== Mus musculus Slc5a12, Sodium-coupled monocarboxylate transporter 2 ==

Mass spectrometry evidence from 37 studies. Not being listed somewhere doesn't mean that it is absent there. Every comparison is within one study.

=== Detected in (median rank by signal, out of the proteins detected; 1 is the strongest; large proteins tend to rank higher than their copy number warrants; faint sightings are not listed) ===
* kidney tubules — #720 of 6100 (2 studies, 680 to 770)
* glomerulus — #1500 of 4200 (3 studies, 1400 to 2500)
* kidney cortex — #1000 of 1700 (2 studies, 760 to 1200)
* kidney — #1800 of 5100 (25 studies, middle half 1100 to 2300)
* urine — #1300 of 2000 (1 study)
* kidney (Mus musculus with Mouse kidney parvovirus) — #1400 of 2100 (1 study)

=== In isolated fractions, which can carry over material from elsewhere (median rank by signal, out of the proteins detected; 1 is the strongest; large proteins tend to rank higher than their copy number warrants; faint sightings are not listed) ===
* kidney, integral membranes — #440 of 1700 (1 study)

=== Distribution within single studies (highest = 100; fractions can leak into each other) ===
* kidney 100, brain 7, liver 7
* kidney 100
* kidney 100, liver 17, brain 12
* kidney 100, small intestine 13

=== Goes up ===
* 4 weeks vs 1 week of age [kidney of C57BL/6J mice]: 2.9x (n=10)
* dietary restriction vs ad libitum feeding [small intestinal crypts of young mice]: 2.9x (n=4)

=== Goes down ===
* unilateral ureteral obstruction vs sham operation [kidney of adult mice]: 9.7x (n=5)
* sepsis-associated acute kidney injury vs sepsis without kidney injury, both 24 h after LPS [kidney of adult male C57BL/6 mice]: 1.6x (n=6)
* liver-specific Uox knockout vs control [kidney of mice with hepatocyte-specific Uox deletion and control mice]: 1.6x (n=6)

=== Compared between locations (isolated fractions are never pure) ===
* kidney vs brain [Mus musculus]: 14x higher (n=2)
* kidney vs brain [Mus musculus]: 7.9x higher (n=2)
* kidney vs liver, ZT10 [Mus musculus nuclear extract]: quantified only in Kidney ZT10 (n=3)
* lung vs kidney [Mus musculus]: quantified only in kidney (n=3)